**Drosophila melanogaster Dpit47 (DNA polymerase interacting tetratricopeptide repeat-containing, protein of 47 kDa)**

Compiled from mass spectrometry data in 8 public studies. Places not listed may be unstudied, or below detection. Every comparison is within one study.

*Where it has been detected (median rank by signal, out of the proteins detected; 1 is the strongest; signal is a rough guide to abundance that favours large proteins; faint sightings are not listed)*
• preblastoderm embryo extract; no. 800 of 2500 (1 study)
• S2R+ cells; no. 1800 of 4200 (1 study)
• testis; no. 2800 of 5700 (1 study)
• larva; no. 2800 of 5100 (2 studies, 2500 to 3100)
• prepupa; no. 3500 of 6900 (1 study)

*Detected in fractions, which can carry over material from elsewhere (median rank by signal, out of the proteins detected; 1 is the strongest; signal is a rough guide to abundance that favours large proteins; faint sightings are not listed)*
• L2-4 cells, cytoplasm; no. 880 of 3300 (1 study)

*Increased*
• whole third instar Drosophila melanogaster larvae; heterozygous dilp1 mutation vs mtDNA mutator alone: 1.9× (n=4)

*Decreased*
• dissected guts of adult female Drosophila melanogaster; P. entomophila infection (16 h) vs uninfected: 1.8× (n=5)

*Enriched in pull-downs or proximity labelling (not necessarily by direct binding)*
• oligo-dT polyA+ RNA pull-downs from Drosophila S2 cells; formaldehyde crosslinked vs non-crosslinked: quantified only in FA (n=3)